**Interactors of GFP-CSB lacking the CSA-interaction motif versus wild-type GFP-CSB in UV-irradiated human U2OS cells**

CSB binds stalled RNA polymerase II and recruits CSA, the substrate receptor of a CUL4–DDB1 ubiquitin ligase, through a short CSA-interaction motif (CIM). Wild-type GFP-CSB or a version lacking the CIM was expressed in CSB-knockout U2OS cells. Each was pulled down from the chromatin-enriched fraction one hour after 20 J/m2 UV-C.

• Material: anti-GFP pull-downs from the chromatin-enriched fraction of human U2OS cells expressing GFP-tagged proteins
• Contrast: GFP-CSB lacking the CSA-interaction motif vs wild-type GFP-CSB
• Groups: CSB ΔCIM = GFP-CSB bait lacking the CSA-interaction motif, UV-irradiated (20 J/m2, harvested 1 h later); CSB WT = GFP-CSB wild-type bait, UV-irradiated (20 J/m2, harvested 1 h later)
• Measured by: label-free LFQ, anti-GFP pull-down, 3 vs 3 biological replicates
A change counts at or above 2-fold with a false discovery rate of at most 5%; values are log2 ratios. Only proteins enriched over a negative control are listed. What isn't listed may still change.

Of 963 proteins compared, 2 were higher and 7 lower in “CSB ΔCIM” than in “CSB WT”.

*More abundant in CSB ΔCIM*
Symbol,Protein,Log2 ratio,Consistent replicates
USP7,Ubiquitin carboxyl-terminal hydrolase 7,+2.3,3/3
ERCC6,DNA excision repair protein ERCC-6,+1.7,3/3

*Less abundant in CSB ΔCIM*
Gene name,Name,Log2 ratio,Consistent replicates
POLR2H,"DNA-directed RNA polymerases I, II, and III subunit RPABC3",-1.8,3/3
POLR2C,DNA-directed RNA polymerase II subunit RPB3,-1.4,3/3
DDB1,DNA damage-binding protein 1,-1.4,3/3
POLR2A,DNA-directed RNA polymerase II subunit RPB1,-1.3,3/3
POLR2B,DNA-directed RNA polymerase II subunit RPB2,-1.1,3/3
POLR2E,"DNA-directed RNA polymerases I, II, and III subunit RPABC1",-1.1,3/3
CDC73,Parafibromin,-1.1,3/3

The mutant bait was itself recovered at higher levels than wild-type CSB. Even so, less DDB1 and less RNA polymerase II (RPB1, RPB2, RPB3 and shared subunits) and parafibromin co-purified with it, so the losses are not explained by less bait. The two baits come from separately isolated complemented clones.